**Grhl2 (Grainyhead-like protein 2 homolog), Mus musculus**

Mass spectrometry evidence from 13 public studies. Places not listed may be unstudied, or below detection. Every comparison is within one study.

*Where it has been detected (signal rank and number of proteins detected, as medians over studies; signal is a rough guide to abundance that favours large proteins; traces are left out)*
* muscle stem cells — no. 2300 of 6900 (1 study)
* forearm bone — no. 2800 of 6400 (1 study)
* pelvis — no. 2800 of 6100 (1 study)
* colon epithelial cells — no. 3200 of 7700 (1 study)
* calvaria — no. 2700 of 4600 (1 study)
* blastocyst — no. 2700 of 4200 (1 study)
* femur — no. 3300 of 6200 (1 study)
* colon epithelium (Mus musculus with Citrobacter rodentium) — no. 3700 of 6300 (1 study)
* pancreatic epithelial cells — no. 3500 of 5400 (1 study)
* pluripotent stem cells — no. 4800 of 7000 (1 study)

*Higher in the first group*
* blastocysts from C57BL/6J female x PWK/PhJ male mice, cultured in vitro from 8-cell embryos vs full-grown oocytes of C57BL/6J female mice | blastocyst vs full-grown oocyte | quantified only in Blastocyst (n=2)
* mouse embryonic stem cells (E14TG2a) differentiated towards epiblast-like cells | 24 h of epiblast-like cell induction vs untreated | quantified only in 24 h (n=4)
* mouse embryonic stem cells (E14TG2a) differentiated towards epiblast-like cells | 48 h of epiblast-like cell induction vs untreated | quantified only in 48 h (n=4)
* mouse embryonic stem cells (E14TG2a) differentiated towards epiblast-like cells | 72 h of epiblast-like cell induction vs untreated | quantified only in 72 h (n=4)
* mouse CCE embryonic stem cells | Lsd1 knockout vs wild type | 3.2x (n=4)
* epiblast-like cells differentiated for 48 h from mouse J1 embryonic stem cells vs naive mouse J1 embryonic stem cells cultured in 2i/LIF | epiblast-like cells (48 h differentiation) vs naive embryonic stem cells, both wild type | 3x (n=3)
* mouse embryonic stem cell-derived gastruloids | 48 h vs 0 h | quantified only in 48 h (n=3)

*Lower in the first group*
* EpCAM+ colonic epithelial cells sorted from distal colon of C57BL/6 mice | wild-type C. rodentium-attached cells (6 dpi) vs uninfected | 1.4x (n=3)
* EpCAM+ colonic epithelial cells sorted from distal colon of C57BL/6 mice | C. rodentium-attached vs non-attached cells, wild-type infection at 6 dpi | 1.7x (n=3)
* mouse CCE embryonic stem cells | wild-type LSD1 rescue vs Lsd1 knockout | 3.9x (n=4)
* mouse CCE embryonic stem cells | catalytic-mutant LSD1 (A540E/K662A) rescue vs Lsd1 knockout | 2.2x (n=4)
* mouse embryonic stem cell-derived gastruloids | 72 h vs 0 h | 1.9x (n=3)
* mouse embryonic stem cell-derived gastruloids | 96 h vs 0 h | quantified only in 0 h (n=3)
* mouse embryonic stem cell-derived gastruloids | 120 h vs 0 h | quantified only in 0 h (n=3)
* matrix vesicles isolated from extracellular matrix of MC3T3-E1 mouse osteoblast cultures | day 21 vs day 7 of osteogenic differentiation | 2x (n=3)